Arabidopsis thaliana RPN5A (26S proteasome non-ATPase regulatory subunit 12 homolog A)

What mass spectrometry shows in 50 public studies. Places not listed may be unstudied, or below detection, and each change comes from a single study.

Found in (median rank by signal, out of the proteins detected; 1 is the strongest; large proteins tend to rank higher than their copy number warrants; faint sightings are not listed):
- embryo: #180 of 1900 (1 study)
- cultured cells: #390 of 5100 (2 studies, 350 to 430)
- cell suspension culture: #560 of 4800 (1 study)
- whole plant: #580 of 4600 (3 studies, 330 to 1500)
- mature pollen: #530 of 3700 (1 study)
- root: #670 of 5700 (6 studies, 290 to 900)
- seed: #710 of 4400 (2 studies, 360 to 1100)
- seedling: #820 of 3900 (14 studies, middle half 730 to 940)
- leaf trichomes: #460 of 940 (1 study)
- dry seed: #850 of 2800 (1 study)
- leaf epidermis: #1000 of 3700 (1 study)
- shoot: #1200 of 4400 (5 studies, 740 to 2800)
- rosette: #1100 of 3800 (3 studies, 1000 to 1100)
- leaf epidermis (Arabidopsis thaliana with Fusarium graminearum): #1100 of 3600 (1 study)
- leaf: #1100 of 3100 (6 studies, 540 to 1600)
- seedling (Arabidopsis thaliana with Actinacidiphila cocklensis): #1000 of 2400 (1 study)
- seedling (Arabidopsis thaliana with Actinacidiphila bryophytorum): #1100 of 2400 (1 study)

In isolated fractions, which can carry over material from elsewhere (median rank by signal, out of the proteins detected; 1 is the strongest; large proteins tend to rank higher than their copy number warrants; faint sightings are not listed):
- cultured cells, clathrin-coated vesicles: #130 of 3400 (1 study)
- cell suspension culture, soluble fraction: #270 of 6000 (1 study)
- inflorescence, nuclei-enriched extract: #450 of 3200 (1 study)
- seed, polysomes: #740 of 6400 (1 study)
- cotyledon, soluble fraction: #500 of 1800 (1 study)
- seed, monosomes: #1100 of 6300 (1 study)
- chloroplasts: #1100 of 3700 (1 study)

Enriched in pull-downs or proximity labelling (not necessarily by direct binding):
- PAG1 pull-down vs untagged Col-0 control, both without ATP [affinity purifications from Arabidopsis thaliana seedlings]: 22-fold (n=3)
- RPT4a pull-down vs untagged Col-0 control, both without ATP [affinity purifications from Arabidopsis thaliana seedlings]: 110-fold (n=3)
- RPT4b pull-down vs untagged Col-0 control, both without ATP [affinity purifications from Arabidopsis thaliana seedlings]: 68-fold (n=3)
- PAG1 pull-down vs untagged Col-0 control, both with ATP [affinity purifications from Arabidopsis thaliana seedlings]: 45-fold (n=3)
- RPT4a pull-down vs untagged Col-0 control, both with ATP [affinity purifications from Arabidopsis thaliana seedlings]: 96-fold (n=3)
- SWP73A-YFP pull-down vs YFP-only control [anti-GFP pull-downs from three-week-old Arabidopsis thaliana plants]: 2.2-fold (n=6)
- SWP73B-YFP pull-down vs YFP-only control [anti-GFP pull-downs from three-week-old Arabidopsis thaliana plants]: 3.5-fold (n=6)